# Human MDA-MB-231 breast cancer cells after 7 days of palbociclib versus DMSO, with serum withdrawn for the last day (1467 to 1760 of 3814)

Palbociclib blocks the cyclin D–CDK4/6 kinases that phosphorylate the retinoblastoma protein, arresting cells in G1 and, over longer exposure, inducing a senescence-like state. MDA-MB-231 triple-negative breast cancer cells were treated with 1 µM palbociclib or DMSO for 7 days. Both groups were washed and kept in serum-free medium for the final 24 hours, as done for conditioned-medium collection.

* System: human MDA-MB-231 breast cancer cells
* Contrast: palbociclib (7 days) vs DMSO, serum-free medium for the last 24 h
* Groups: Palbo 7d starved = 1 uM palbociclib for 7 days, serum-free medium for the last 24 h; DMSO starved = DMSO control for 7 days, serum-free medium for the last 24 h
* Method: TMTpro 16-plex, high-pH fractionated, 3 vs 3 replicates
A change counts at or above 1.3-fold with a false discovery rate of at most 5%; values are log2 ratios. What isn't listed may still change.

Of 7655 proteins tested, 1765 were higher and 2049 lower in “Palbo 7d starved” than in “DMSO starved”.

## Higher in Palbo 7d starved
GNB1 (Guanine nucleotide-binding protein G(I)/G(S)/G(T) subunit beta-1) [P62873]: +0.7, 3/3 agree; USO1 (General vesicular transport factor p115) [O60763]: +0.7, 3/3 agree; PARP4 (Protein mono-ADP-ribosyltransferase PARP4) [Q9UKK3]: +0.7, 3/3 agree; CYP2U1 (Cytochrome P450 2U1) [Q7Z449]: +0.7, 3/3 agree; RAB29 (Ras-related protein Rab-7L1) [O14966]: +0.7, 3/3 agree; BRCA2 (Breast cancer type 2 susceptibility protein) [P51587]: +0.7, 3/3 agree; CBLB (E3 ubiquitin-protein ligase CBL-B) [Q13191]: +0.7, 3/3 agree; TM7SF2 (Delta(14)-sterol reductase TM7SF2) [O76062]: +0.7, 3/3 agree; CALR (Calreticulin) [P27797]: +0.7, 3/3 agree; CTSD (Cathepsin D) [P07339]: +0.7, 3/3 agree; TOR4A (Torsin-4A) [Q9NXH8]: +0.7, 3/3 agree; VAMP7 (Vesicle-associated membrane protein 7) [P51809]: +0.7, 3/3 agree; HOOK2 (Protein Hook homolog 2) [Q96ED9]: +0.7, 3/3 agree; EFEMP1 (EGF-containing fibulin-like extracellular matrix protein 1) [Q12805]: +0.7, 3/3 agree; HTT (Huntingtin) [P42858]: +0.7, 3/3 agree; RRBP1 (Ribosome-binding protein 1) [Q9P2E9]: +0.7, 3/3 agree; NCSTN (Nicastrin) [Q92542]: +0.7, 3/3 agree; ADA (Adenosine deaminase) [P00813]: +0.7, 3/3 agree; TRIM2 (Tripartite motif-containing protein 2) [Q9C040]: +0.7, 3/3 agree; COTL1 (Coactosin-like protein) [Q14019]: +0.7, 3/3 agree; DMAC2L (ATP synthase subunit s, mitochondrial) [Q99766]: +0.7, 3/3 agree; COLGALT1 (Procollagen galactosyltransferase 1) [Q8NBJ5]: +0.7, 3/3 agree; NFS1 (Cysteine desulfurase) [Q9Y697]: +0.7, 3/3 agree; PDP1 ([Pyruvate dehydrogenase [acetyl-transferring]]-phosphatase 1, mitochondrial) [Q9P0J1]: +0.7, 3/3 agree; BLVRB (Flavin reductase (NADPH)) [P30043]: +0.7, 3/3 agree; B4GALT1 (Beta-1,4-galactosyltransferase 1) [P15291]: +0.7, 3/3 agree; AMACR (Alpha-methylacyl-CoA racemase) [Q9UHK6]: +0.7, 3/3 agree; SCPEP1 (Retinoid-inducible serine carboxypeptidase) [Q9HB40]: +0.7, 3/3 agree; FNDC3B (Fibronectin type III domain-containing protein 3B) [Q53EP0]: +0.7, 3/3 agree; TMEM205 (Transmembrane protein 205) [Q6UW68]: +0.7, 3/3 agree.
KYNU (Kynureninase) [Q16719]: +0.7, 3/3 agree; MMP14 (Matrix metalloproteinase-14) [P50281]: +0.7, 3/3 agree; ETHE1 (Persulfide dioxygenase ETHE1, mitochondrial) [O95571]: +0.7, 3/3 agree; LAMB2 (Laminin subunit beta-2) [P55268]: +0.7, 3/3 agree; TRAF3 (TNF receptor-associated factor 3) [Q13114]: +0.7, 3/3 agree; FERRY3 (Ferry endosomal RAB5 effector complex subunit 3) [Q9NQ89]: +0.7, 3/3 agree; DLST (Dihydrolipoyllysine-residue succinyltransferase component of 2-oxoglutarate dehydrogenase complex, mitochondrial) [P36957]: +0.7, 3/3 agree; EXOC1 (Exocyst complex component 1) [Q9NV70]: +0.7, 3/3 agree; RALA (Ras-related protein Ral-A) [P11233]: +0.7, 3/3 agree; GNB2 (Guanine nucleotide-binding protein G(I)/G(S)/G(T) subunit beta-2) [P62879]: +0.7, 3/3 agree; LYPLA2 (Acyl-protein thioesterase 2) [O95372]: +0.7, 3/3 agree; TAB3 (TGF-beta-activated kinase 1 and MAP3K7-binding protein 3) [Q8N5C8]: +0.7, 3/3 agree; WARS1 (Tryptophan--tRNA ligase, cytoplasmic) [P23381]: +0.7, 3/3 agree; TNFRSF21 (Tumor necrosis factor receptor superfamily member 21) [O75509]: +0.7, 3/3 agree; PSMB9 (Proteasome subunit beta type-9) [P28065]: +0.7, 3/3 agree; PARS2 (Probable proline--tRNA ligase, mitochondrial) [Q7L3T8]: +0.7, 3/3 agree; HSDL1 (Inactive hydroxysteroid dehydrogenase-like protein 1) [Q3SXM5]: +0.7, 3/3 agree; PDLIM1 (PDZ and LIM domain protein 1) [O00151]: +0.7, 3/3 agree; ALDOC (Fructose-bisphosphate aldolase C) [P09972]: +0.7, 3/3 agree; PTPN1 (Tyrosine-protein phosphatase non-receptor type 1) [P18031]: +0.7, 3/3 agree; CHST3 (Carbohydrate sulfotransferase 3) [Q7LGC8]: +0.7, 3/3 agree; TUBB2A (Tubulin beta-2A chain) [Q13885]: +0.7, 3/3 agree; PITPNA (Phosphatidylinositol transfer protein alpha isoform) [Q00169]: +0.6, 3/3 agree; GFPT1 (Glutamine--fructose-6-phosphate aminotransferase [isomerizing] 1) [Q06210]: +0.6, 3/3 agree; PCYOX1L (Prenylcysteine oxidase 1-like) [Q8NBM8]: +0.6, 3/3 agree; IST1 (IST1 homolog) [P53990]: +0.6, 3/3 agree; ZNF382 (Zinc finger protein 382) [Q96SR6]: +0.6, 3/3 agree; CAPN5 (Calpain-5) [O15484]: +0.6, 3/3 agree; ATP11A (Phospholipid-transporting ATPase IH) [P98196]: +0.6, 3/3 agree; PMPCA (Mitochondrial-processing peptidase subunit alpha) [Q10713]: +0.6, 3/3 agree.
MCCC2 (Methylcrotonoyl-CoA carboxylase beta chain, mitochondrial) [Q9HCC0]: +0.6, 3/3 agree; ATP1A4 (Sodium/potassium-transporting ATPase subunit alpha-4) [Q13733]: +0.6, 3/3 agree; ACY1 (Aminoacylase-1) [Q03154]: +0.6, 3/3 agree; CALCOCO2 (Calcium-binding and coiled-coil domain-containing protein 2) [Q13137]: +0.6, 3/3 agree; COLGALT2 (Procollagen galactosyltransferase 2) [Q8IYK4]: +0.6, 3/3 agree; NUDT19 (Acyl-coenzyme A diphosphatase NUDT19) [A8MXV4]: +0.6, 3/3 agree; WDR1 (WD repeat-containing protein 1) [O75083]: +0.6, 3/3 agree; SLC25A12 (Electrogenic aspartate/glutamate antiporter SLC25A12, mitochondrial) [O75746]: +0.6, 3/3 agree; CYP4V2 (Cytochrome P450 4V2) [Q6ZWL3]: +0.6, 3/3 agree; TMEM59 (Transmembrane protein 59) [Q9BXS4]: +0.6, 3/3 agree; BCKDHA (2-oxoisovalerate dehydrogenase subunit alpha, mitochondrial) [P12694]: +0.6, 3/3 agree; CAV2 (Caveolin-2) [P51636]: +0.6, 3/3 agree; NAGLU (Alpha-N-acetylglucosaminidase) [P54802]: +0.6, 3/3 agree; RCBTB2 (RCC1 and BTB domain-containing protein 2) [O95199]: +0.6, 3/3 agree; NDUFB7 (NADH dehydrogenase [ubiquinone] 1 beta subcomplex subunit 7) [P17568]: +0.6, 3/3 agree; FARP1 (FERM, ARHGEF and pleckstrin domain-containing protein 1) [Q9Y4F1]: +0.6, 3/3 agree; PGM3 (Phosphoacetylglucosamine mutase) [O95394]: +0.6, 3/3 agree; HSPA5 (Endoplasmic reticulum chaperone BiP) [P11021]: +0.6, 3/3 agree; ITPK1 (Inositol-tetrakisphosphate 1-kinase) [Q13572]: +0.6, 3/3 agree; OSTF1 (Osteoclast-stimulating factor 1) [Q92882]: +0.6, 3/3 agree; LPCAT3 (Lysophospholipid acyltransferase 5) [Q6P1A2]: +0.6, 3/3 agree; ARPC1B (Actin-related protein 2/3 complex subunit 1B) [O15143]: +0.6, 3/3 agree; HSD17B7 (3-keto-steroid reductase/17-beta-hydroxysteroid dehydrogenase 7) [P56937]: +0.6, 3/3 agree; AP2M1 (AP-2 complex subunit mu) [Q96CW1]: +0.6, 3/3 agree; CMPK1 (UMP-CMP kinase) [P30085]: +0.6, 3/3 agree; LGALS1 (Galectin-1) [P09382]: +0.6, 3/3 agree; TMED10 (Transmembrane emp24 domain-containing protein 10) [P49755]: +0.6, 3/3 agree; CFL2 (Cofilin-2) [Q9Y281]: +0.6, 3/3 agree; STX3 (Syntaxin-3) [Q13277]: +0.6, 3/3 agree; EPS15 (Epidermal growth factor receptor substrate 15) [P42566]: +0.6, 3/3 agree.
IKBKB (Inhibitor of nuclear factor kappa-B kinase subunit beta) [O14920]: +0.6, 3/3 agree; STX6 (Syntaxin-6) [O43752]: +0.6, 3/3 agree; HLA-A (HLA class I histocompatibility antigen, A alpha chain) [P04439]: +0.6, 3/3 agree; HYI (Putative hydroxypyruvate isomerase) [Q5T013]: +0.6, 3/3 agree; PSD3 (PH and SEC7 domain-containing protein 3) [Q9NYI0]: +0.6, 3/3 agree; ARPC2 (Actin-related protein 2/3 complex subunit 2) [O15144]: +0.6, 3/3 agree; NDUFV1 (NADH dehydrogenase [ubiquinone] flavoprotein 1, mitochondrial) [P49821]: +0.6, 3/3 agree; PTPMT1 (Phosphatidylglycerophosphatase and protein-tyrosine phosphatase 1) [Q8WUK0]: +0.6, 3/3 agree; ARFGAP1 (ADP-ribosylation factor GTPase-activating protein 1) [Q8N6T3]: +0.6, 3/3 agree; FMNL2 (Formin-like protein 2) [Q96PY5]: +0.6, 3/3 agree; PLOD3 (Multifunctional procollagen lysine hydroxylase and glycosyltransferase LH3) [O60568]: +0.6, 3/3 agree; NDUFA12 (NADH dehydrogenase [ubiquinone] 1 alpha subcomplex subunit 12) [Q9UI09]: +0.6, 3/3 agree; PPIB (Peptidyl-prolyl cis-trans isomerase B) [P23284]: +0.6, 3/3 agree; TSC22D4 (TSC22 domain family protein 4) [Q9Y3Q8]: +0.6, 3/3 agree; ABHD16A (Phosphatidylserine lipase ABHD16A) [O95870]: +0.6, 3/3 agree; AACS (Acetoacetyl-CoA synthetase) [Q86V21]: +0.6, 3/3 agree; CRIP2 (Cysteine-rich protein 2) [P52943]: +0.6, 3/3 agree; PFN2 (Profilin-2) [P35080]: +0.6, 3/3 agree; MTPN (Myotrophin) [P58546]: +0.6, 3/3 agree; MYLK (Myosin light chain kinase, smooth muscle) [Q15746]: +0.6, 3/3 agree; PEBP1 (Phosphatidylethanolamine-binding protein 1) [P30086]: +0.6, 3/3 agree; NDUFA11 (NADH dehydrogenase [ubiquinone] 1 alpha subcomplex subunit 11) [Q86Y39]: +0.6, 3/3 agree; EXOC6B (Exocyst complex component 6B) [Q9Y2D4]: +0.6, 3/3 agree; SLC27A1 (Long-chain fatty acid transport protein 1) [Q6PCB7]: +0.6, 3/3 agree; CMBL (Carboxymethylenebutenolidase homolog) [Q96DG6]: +0.6, 3/3 agree; TSPAN6 (Tetraspanin-6) [O43657]: +0.6, 3/3 agree; EDIL3 (EGF-like repeat and discoidin I-like domain-containing protein 3) [O43854]: +0.6, 3/3 agree; SEC22B (Vesicle-trafficking protein SEC22b) [O75396]: +0.6, 3/3 agree; CRYL1 (Lambda-crystallin homolog) [Q9Y2S2]: +0.6, 3/3 agree; PPP1R12C (Protein phosphatase 1 regulatory subunit 12C) [Q9BZL4]: +0.6, 3/3 agree.
NUTF2 (Nuclear transport factor 2) [P61970]: +0.6, 3/3 agree; SH3GLB1 (Endophilin-B1) [Q9Y371]: +0.6, 3/3 agree; BID (BH3-interacting domain death agonist) [P55957]: +0.6, 3/3 agree; CRIM1 (Cysteine-rich motor neuron 1 protein) [Q9NZV1]: +0.6, 3/3 agree; VAPB (Vesicle-associated membrane protein-associated protein B/C) [O95292]: +0.6, 3/3 agree; VPS11 (Vacuolar protein sorting-associated protein 11 homolog) [Q9H270]: +0.6, 3/3 agree; MYO1C (Unconventional myosin-Ic) [O00159]: +0.6, 3/3 agree; GATD3B (Glutamine amidotransferase-like class 1 domain-containing protein 3B, mitochondrial) [A0A0B4J2D5]: +0.6, 3/3 agree; PI4K2A (Phosphatidylinositol 4-kinase type 2-alpha) [Q9BTU6]: +0.6, 3/3 agree; PGPEP1 (Pyroglutamyl-peptidase 1) [Q9NXJ5]: +0.6, 3/3 agree; SLC7A6 (Y+L amino acid transporter 2) [Q92536]: +0.6, 3/3 agree; SLC9A1 (Sodium/hydrogen exchanger 1) [P19634]: +0.6, 3/3 agree; BAD (Bcl2-associated agonist of cell death) [Q92934]: +0.6, 3/3 agree; ARHGAP22 (Rho GTPase-activating protein 22) [Q7Z5H3]: +0.6, 3/3 agree; PPM1F (Protein phosphatase 1F) [P49593]: +0.6, 3/3 agree; AP2S1 (AP-2 complex subunit sigma) [P53680]: +0.6, 3/3 agree; NPC2 (NPC intracellular cholesterol transporter 2) [P61916]: +0.6, 3/3 agree; HDHD3 (Haloacid dehalogenase-like hydrolase domain-containing protein 3) [Q9BSH5]: +0.6, 3/3 agree; MBLAC2 (Acyl-coenzyme A thioesterase MBLAC2) [Q68D91]: +0.6, 3/3 agree; EEA1 (Early endosome antigen 1) [Q15075]: +0.6, 3/3 agree; PITPNM3 (Membrane-associated phosphatidylinositol transfer protein 3) [Q9BZ71]: +0.6, 3/3 agree; HACD3 (Very-long-chain (3R)-3-hydroxyacyl-CoA dehydratase 3) [Q9P035]: +0.6, 3/3 agree; TPRG1L (Tumor protein p63-regulated gene 1-like protein) [Q5T0D9]: +0.6, 3/3 agree; ANK2 (Ankyrin-2) [Q01484]: +0.6, 3/3 agree; PLEKHO2 (Pleckstrin homology domain-containing family O member 2) [Q8TD55]: +0.6, 3/3 agree; SEC13 (Protein SEC13 homolog) [P55735]: +0.6, 3/3 agree; CYBA (Cytochrome b-245 light chain) [P13498]: +0.6, 3/3 agree.

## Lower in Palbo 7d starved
SRSF6 (Serine/arginine-rich splicing factor 6) [Q13247]: -0.8, 3/3 agree; RBM17 (Splicing factor 45) [Q96I25]: -0.8, 3/3 agree; RCOR3 (REST corepressor 3) [Q9P2K3]: -0.8, 3/3 agree; CREBBP (CREB-binding protein) [Q92793]: -0.8, 3/3 agree; NOB1 (RNA-binding protein NOB1) [Q9ULX3]: -0.8, 3/3 agree; DHX38 (Pre-mRNA-splicing factor ATP-dependent RNA helicase PRP16) [Q92620]: -0.8, 3/3 agree; RBBP5 (Retinoblastoma-binding protein 5) [Q15291]: -0.8, 3/3 agree; DUS3L (tRNA-dihydrouridine(47) synthase [NAD(P)(+)]-like) [Q96G46]: -0.8, 3/3 agree; SUDS3 (Sin3 histone deacetylase corepressor complex component SDS3) [Q9H7L9]: -0.8, 3/3 agree; DUSP11 (RNA/RNP complex-1-interacting phosphatase) [O75319]: -0.8, 3/3 agree; NSL1 (Kinetochore-associated protein NSL1 homolog) [Q96IY1]: -0.8, 3/3 agree; HNRNPAB (Heterogeneous nuclear ribonucleoprotein A/B) [Q99729]: -0.8, 3/3 agree; SAPCD2 (Suppressor APC domain-containing protein 2) [Q86UD0]: -0.8, 3/3 agree; JUND (Transcription factor JunD) [P17535]: -0.8, 3/3 agree; WDR36 (WD repeat-containing protein 36) [Q8NI36]: -0.8, 3/3 agree; SNRPB2 (U2 small nuclear ribonucleoprotein B'') [P08579]: -0.8, 3/3 agree; KRR1 (KRR1 small subunit processome component homolog) [Q13601]: -0.8, 3/3 agree; ZC3H4 (Zinc finger CCCH domain-containing protein 4) [Q9UPT8]: -0.8, 3/3 agree; MATR3 (Matrin-3) [P43243]: -0.8, 3/3 agree; CENPB (Major centromere autoantigen B) [P07199]: -0.8, 3/3 agree.
KLF16 (Krueppel-like factor 16) [Q9BXK1]: -0.8, 3/3 agree; CDC40 (Pre-mRNA-processing factor 17) [O60508]: -0.8, 3/3 agree; CIZ1 (Cip1-interacting zinc finger protein) [Q9ULV3]: -0.8, 3/3 agree; LENG1 (Leukocyte receptor cluster member 1) [Q96BZ8]: -0.8, 3/3 agree; ESPL1 (Separin) [Q14674]: -0.8, 3/3 agree; SMARCB1 (SWI/SNF-related matrix-associated actin-dependent regulator of chromatin subfamily B member 1) [Q12824]: -0.8, 3/3 agree; TTC4 (Tetratricopeptide repeat protein 4) [O95801]: -0.8, 3/3 agree; NOP53 (Ribosome biogenesis protein NOP53) [Q9NZM5]: -0.8, 3/3 agree; RIOK1 (Serine/threonine-protein kinase RIO1) [Q9BRS2]: -0.8, 3/3 agree; SSBP4 (Single-stranded DNA-binding protein 4) [Q9BWG4]: -0.8, 3/3 agree; NAA40 (N-alpha-acetyltransferase 40) [Q86UY6]: -0.8, 3/3 agree; NCOR1 (Nuclear receptor corepressor 1) [O75376]: -0.8, 3/3 agree; DCP1A (mRNA-decapping enzyme 1A) [Q9NPI6]: -0.8, 3/3 agree; SSNA1 (Microtubule nucleation factor SSNA1) [O43805]: -0.8, 3/3 agree; TMUB2 (Transmembrane and ubiquitin-like domain-containing protein 2) [Q71RG4]: -0.8, 3/3 agree; LTV1 (Protein LTV1 homolog) [Q96GA3]: -0.8, 3/3 agree; PPIE (Peptidyl-prolyl cis-trans isomerase E) [Q9UNP9]: -0.8, 3/3 agree; MORC3 (MORC family CW-type zinc finger protein 3) [Q14149]: -0.8, 3/3 agree; USP16 (Ubiquitin carboxyl-terminal hydrolase 16) [Q9Y5T5]: -0.8, 3/3 agree; KLF12 (Krueppel-like factor 12) [Q9Y4X4]: -0.8, 3/3 agree.
KDM1A (Lysine-specific histone demethylase 1A) [O60341]: -0.8, 3/3 agree; TOE1 (Target of EGR1 protein 1) [Q96GM8]: -0.8, 3/3 agree; PLRG1 (Pleiotropic regulator 1) [O43660]: -0.8, 3/3 agree; SMARCA4 (SWI/SNF-related matrix-associated actin-dependent regulator of chromatin subfamily A member 4) [P51532]: -0.8, 3/3 agree; PUM3 (Pumilio homolog 3) [Q15397]: -0.8, 3/3 agree; ANKRD11 (Ankyrin repeat domain-containing protein 11) [Q6UB99]: -0.8, 3/3 agree; TAF8 (Transcription initiation factor TFIID subunit 8) [Q7Z7C8]: -0.8, 3/3 agree; POLR2A (DNA-directed RNA polymerase II subunit RPB1) [P24928]: -0.8, 3/3 agree; CCDC97 (Coiled-coil domain-containing protein 97) [Q96F63]: -0.8, 3/3 agree; GMEB1 (Glucocorticoid modulatory element-binding protein 1) [Q9Y692]: -0.8, 3/3 agree; GTF2F2 (General transcription factor IIF subunit 2) [P13984]: -0.8, 3/3 agree; BAZ2A (Bromodomain adjacent to zinc finger domain protein 2A) [Q9UIF9]: -0.8, 3/3 agree; DDX10 (Probable ATP-dependent RNA helicase DDX10) [Q13206]: -0.8, 3/3 agree; WIZ (Protein Wiz) [O95785]: -0.8, 3/3 agree; EXOSC5 (Exosome complex component RRP46) [Q9NQT4]: -0.8, 3/3 agree; CHERP (Calcium homeostasis endoplasmic reticulum protein) [Q8IWX8]: -0.8, 3/3 agree; GTF2A1 (Transcription initiation factor IIA subunit 1) [P52655]: -0.8, 3/3 agree; BCHE (Cholinesterase) [P06276]: -0.8, 3/3 agree; PPIL4 (Peptidyl-prolyl cis-trans isomerase-like 4) [Q8WUA2]: -0.8, 3/3 agree; NSRP1 (Nuclear speckle splicing regulatory protein 1) [Q9H0G5]: -0.8, 3/3 agree.
GMPS (GMP synthase [glutamine-hydrolyzing]) [P49915]: -0.8, 3/3 agree; ANAPC7 (Anaphase-promoting complex subunit 7) [Q9UJX3]: -0.8, 3/3 agree; DNTTIP1 (Deoxynucleotidyltransferase terminal-interacting protein 1) [Q9H147]: -0.8, 3/3 agree; SMU1 (WD40 repeat-containing protein SMU1) [Q2TAY7]: -0.8, 3/3 agree; NME7 (Nucleoside diphosphate kinase homolog 7) [Q9Y5B8]: -0.8, 3/3 agree; KANSL1 (KAT8 regulatory NSL complex subunit 1) [Q7Z3B3]: -0.8, 3/3 agree; PRKRIP1 (PRKR-interacting protein 1) [Q9H875]: -0.8, 3/3 agree; PRPF4 (U4/U6 small nuclear ribonucleoprotein Prp4) [O43172]: -0.8, 3/3 agree; ZMAT2 (Zinc finger matrin-type protein 2) [Q96NC0]: -0.8, 3/3 agree; PABPN1 (Polyadenylate-binding protein 2) [Q86U42]: -0.8, 3/3 agree; DEF6 (Differentially expressed in FDCP 6 homolog) [Q9H4E7]: -0.8, 3/3 agree; ZC3H11A (Zinc finger CCCH domain-containing protein 11A) [O75152]: -0.8, 3/3 agree; HNRNPA3 (Heterogeneous nuclear ribonucleoprotein A3) [P51991]: -0.8, 3/3 agree; IRF2BP1 (Interferon regulatory factor 2-binding protein 1) [Q8IU81]: -0.8, 3/3 agree; GATAD2A (Transcriptional repressor p66-alpha) [Q86YP4]: -0.8, 3/3 agree; CHTF18 (Chromosome transmission fidelity protein 18 homolog) [Q8WVB6]: -0.8, 3/3 agree; DCPS (m7GpppX diphosphatase) [Q96C86]: -0.8, 3/3 agree; NFIB (Nuclear factor 1 B-type) [O00712]: -0.8, 3/3 agree; WDR83 (WD repeat domain-containing protein 83) [Q9BRX9]: -0.8, 3/3 agree; FIRRM (FIGNL1-interacting regulator of recombination and mitosis) [Q9NSG2]: -0.8, 3/3 agree.
CHD8 (Chromodomain-helicase-DNA-binding protein 8) [Q9HCK8]: -0.8, 3/3 agree; TTF1 (Transcription termination factor 1) [Q15361]: -0.8, 3/3 agree; HCFC2 (Host cell factor 2) [Q9Y5Z7]: -0.8, 3/3 agree; RFPL4AL1 (Ret finger protein-like 4A-like protein 1) [F8VTS6]: -0.8, 3/3 agree; HERC5 (E3 ISG15--protein ligase HERC5) [Q9UII4]: -0.8, 3/3 agree; PCF11 (Pre-mRNA cleavage complex 2 protein Pcf11) [O94913]: -0.8, 3/3 agree; RSL1D1 (Ribosomal L1 domain-containing protein 1) [O76021]: -0.8, 3/3 agree; CSRP2 (Cysteine and glycine-rich protein 2) [Q16527]: -0.8, 3/3 agree; GTPBP4 (GTP-binding protein 4) [Q9BZE4]: -0.8, 3/3 agree; MYO5B (Unconventional myosin-Vb) [Q9ULV0]: -0.8, 3/3 agree; RECQL5 (ATP-dependent DNA helicase Q5) [O94762]: -0.8, 3/3 agree; STAG1 (Cohesin subunit SA-1) [Q8WVM7]: -0.8, 3/3 agree; REPIN1 (DNA-binding protein REPIN1) [Q9BWE0]: -0.8, 3/3 agree; SAMD1 (Sterile alpha motif domain-containing protein 1) [Q6SPF0]: -0.8, 3/3 agree; ADNP (Activity-dependent neuroprotector homeobox protein) [Q9H2P0]: -0.8, 3/3 agree; RBMX (RNA-binding motif protein, X chromosome) [P38159]: -0.8, 3/3 agree; C9orf40 (Uncharacterized protein C9orf40) [Q8IXQ3]: -0.8, 3/3 agree; MRTO4 (mRNA turnover protein 4 homolog) [Q9UKD2]: -0.8, 3/3 agree; FOXJ3 (Forkhead box protein J3) [Q9UPW0]: -0.8, 3/3 agree; DPF2 (Zinc finger protein ubi-d4) [Q92785]: -0.8, 3/3 agree.
KATNA1 (Katanin p60 ATPase-containing subunit A1) [O75449]: -0.8, 3/3 agree; TLK1 (Serine/threonine-protein kinase tousled-like 1) [Q9UKI8]: -0.8, 3/3 agree; SERF2 (Small EDRK-rich factor 2) [P84101]: -0.8, 3/3 agree; MED6 (Mediator of RNA polymerase II transcription subunit 6) [O75586]: -0.8, 3/3 agree; ZNF511 (Zinc finger protein 511) [Q8NB15]: -0.8, 3/3 agree; MEAF6 (Chromatin modification-related protein MEAF6) [Q9HAF1]: -0.8, 3/3 agree; RPRD1A (Regulation of nuclear pre-mRNA domain-containing protein 1A) [Q96P16]: -0.8, 3/3 agree; BCORL1 (BCL-6 corepressor-like protein 1) [Q5H9F3]: -0.8, 3/3 agree; RLF (Zinc finger protein Rlf) [Q13129]: -0.8, 3/3 agree; ARPIN (Arpin) [Q7Z6K5]: -0.8, 3/3 agree; ZC3H14 (Zinc finger CCCH domain-containing protein 14) [Q6PJT7]: -0.8, 3/3 agree; PUS7 (Pseudouridylate synthase 7 homolog) [Q96PZ0]: -0.8, 3/3 agree; CHD9 (Chromodomain-helicase-DNA-binding protein 9) [Q3L8U1]: -0.8, 3/3 agree; ZC3H13 (Zinc finger CCCH domain-containing protein 13) [Q5T200]: -0.8, 3/3 agree; APOBEC3G (DNA dC->dU-editing enzyme APOBEC-3G) [Q9HC16]: -0.8, 3/3 agree; XRCC6 (X-ray repair cross-complementing protein 6) [P12956]: -0.8, 3/3 agree; BMS1 (Ribosome biogenesis protein BMS1 homolog) [Q14692]: -0.8, 3/3 agree; SNRNP200 (U5 small nuclear ribonucleoprotein 200 kDa helicase) [O75643]: -0.8, 3/3 agree; AK6 (Adenylate kinase isoenzyme 6) [Q9Y3D8]: -0.8, 3/3 agree; ZBTB11 (Zinc finger and BTB domain-containing protein 11) [O95625]: -0.8, 3/3 agree.
MACROD1 (ADP-ribose glycohydrolase MACROD1) [Q9BQ69]: -0.8, 3/3 agree; PCM1 (Pericentriolar material 1 protein) [Q15154]: -0.8, 3/3 agree; ARID4B (AT-rich interactive domain-containing protein 4B) [Q4LE39]: -0.8, 3/3 agree; POLR2I (DNA-directed RNA polymerase II subunit RPB9) [P36954]: -0.8, 3/3 agree; NRF1 (Nuclear respiratory factor 1) [Q16656]: -0.8, 3/3 agree; CTU2 (Cytoplasmic tRNA 2-thiolation protein 2) [Q2VPK5]: -0.8, 3/3 agree; MIER3 (Mesoderm induction early response protein 3) [Q7Z3K6]: -0.8, 3/3 agree; DDX39A (ATP-dependent RNA helicase DDX39A) [O00148]: -0.8, 3/3 agree; DPF3 (Zinc finger protein DPF3) [Q92784]: -0.8, 3/3 agree; TOP3A (DNA topoisomerase 3-alpha) [Q13472]: -0.8, 3/3 agree; CENPI (Centromere protein I) [Q92674]: -0.8, 3/3 agree; RBMX2 (RNA-binding motif protein, X-linked 2) [Q9Y388]: -0.8, 3/3 agree; HMGA1 (High mobility group protein HMG-I/HMG-Y) [P17096]: -0.8, 3/3 agree; CBFB (Core-binding factor subunit beta) [Q13951]: -0.8, 3/3 agree; SELENOH (Selenoprotein H) [Q8IZQ5]: -0.8, 3/3 agree; PRDM15 (PR domain zinc finger protein 15) [P57071]: -0.8, 3/3 agree; MAX (Protein max) [P61244]: -0.8, 3/3 agree; SCAF8 (SR-related and CTD-associated factor 8) [Q9UPN6]: -0.8, 3/3 agree; RING1 (E3 ubiquitin-protein ligase RING1) [Q06587]: -0.8, 3/3 agree; TMCO6 (Transmembrane and coiled-coil domain-containing protein 6) [Q96DC7]: -0.8, 3/3 agree.
RAD51C (DNA repair protein RAD51 homolog 3) [O43502]: -0.8, 3/3 agree; TSR2 (Pre-rRNA-processing protein TSR2 homolog) [Q969E8]: -0.8, 3/3 agree; SF3B6 (Splicing factor 3B subunit 6) [Q9Y3B4]: -0.8, 3/3 agree; CPSF7 (Cleavage and polyadenylation specificity factor subunit 7) [Q8N684]: -0.8, 3/3 agree; DIAPH3 (Protein diaphanous homolog 3) [Q9NSV4]: -0.8, 3/3 agree; FBRS (Probable fibrosin-1) [Q9HAH7]: -0.8, 3/3 agree; PRP4K (Serine/threonine-protein kinase PRP4 homolog) [Q13523]: -0.8, 3/3 agree.